**LOC100282205 (N-acyl-L-amino-acid amidohydrolase), Zea mays [A0A1D6KJ07]**

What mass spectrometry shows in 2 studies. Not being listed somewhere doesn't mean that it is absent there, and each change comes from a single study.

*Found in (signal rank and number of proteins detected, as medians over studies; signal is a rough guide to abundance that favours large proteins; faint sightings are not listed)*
• leaf | #720 of 1700 (1 study)
• root | #1600 of 5200 (1 study)

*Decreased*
• live vs autoclaved Andropogon inoculum, both under ambient moisture [roots of greenhouse-grown maize plants inoculated with Andropogon virginicus soil rhizobiota]: 1.6x (n=3)